tho2 – THO complex subunit 2, Drosophila melanogaster

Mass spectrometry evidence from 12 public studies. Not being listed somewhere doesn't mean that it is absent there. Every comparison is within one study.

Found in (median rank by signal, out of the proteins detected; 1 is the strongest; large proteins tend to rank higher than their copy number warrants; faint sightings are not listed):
S2R+ cells	#670 of 4200 (1 study)
head	#2300 of 5300 (3 studies, 1700 to 3000)
larva	#2600 of 5000 (1 study)
prepupa	#3200 of 6900 (1 study)

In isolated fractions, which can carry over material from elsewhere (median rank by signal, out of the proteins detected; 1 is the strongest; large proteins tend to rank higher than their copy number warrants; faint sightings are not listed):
embryo, nuclear matrix	#180 of 1300 (1 study)
embryo, nucleus	#370 of 3600 (1 study)
Kc167 cells, nucleus	#710 of 3600 (1 study)
S2 cells, lipid droplets	#1100 of 4100 (1 study)

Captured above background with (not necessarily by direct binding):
UV crosslinked vs non-crosslinked — oligo-dT polyA+ RNA pull-downs from Drosophila S2 cells — 5.7x (n=3)
anti-RPII215 IP from UV-irradiated cells vs control IgG IP — immunoprecipitates from Drosophila melanogaster S2 cells — 2.2x (n=6)
detour:GFP pull-down vs GFP alone — anti-GFP pull-downs from Drosophila S2 cells vs anti-GFP pull-downs from Drosophila S2 cells expressing GFP — 9.2x (n=3)